**Small molecules in serum of young people with type 1 or type 2 diabetes (human, HILIC positive mode)**

Serum was drawn from children and young people with newly diagnosed type 1 or type 2 diabetes who took part in a multi-centre longitudinal cohort, at baseline and again more than three years later. The study set out to relate exposure to perfluorinated alkyl substances, persistent industrial chemicals, to later cardiometabolic risk. Polar small molecules were measured by untargeted hydrophilic-interaction chromatography and mass spectrometry in positive ion mode.

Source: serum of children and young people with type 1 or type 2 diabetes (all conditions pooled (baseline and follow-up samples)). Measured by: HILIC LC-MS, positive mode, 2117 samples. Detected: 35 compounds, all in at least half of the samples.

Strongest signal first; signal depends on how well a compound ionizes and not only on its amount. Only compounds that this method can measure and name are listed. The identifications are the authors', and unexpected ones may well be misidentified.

Carnitine; Histidine; Glutamine; Proline; Tryptophan; CAR 2:0; Lysine; Serine; Benzoic acid; Taurine; Kynurenine; Bilirubin; Caffeine; Uric acid; Nicotinamide; N6,N6,N6-Trimethyllysine; CAR 12:0; gamma-Linolenic acid; Cystine; 3-Methoxytyramine; 4-Acetamidobutanoic acid; Docosahexaenoic acid; Homocysteine; 5-Methylcytosine; Pantothenic acid; Cortisol; Phenylethylamine; N-Acetylleucine.
Biliverdin; 4-Guanidinobutanoic acid; Cystathionine; Adenine; S-Adenosylhomocysteine; 12-Hydroxydodecanoic acid; Sphinganine.

Free carnitine, acetylcarnitine (CAR 2:0) and amino acids such as histidine, glutamine, proline and tryptophan lead the list. Signal in untargeted electrospray also reflects how readily each compound ionizes as well as how much is present, so the order is not a true ranking of concentrations. Dietary and exogenous compounds such as caffeine and benzoic acid also appear. The samples include baseline and follow-up draws from the same participants, so there are fewer individuals than samples.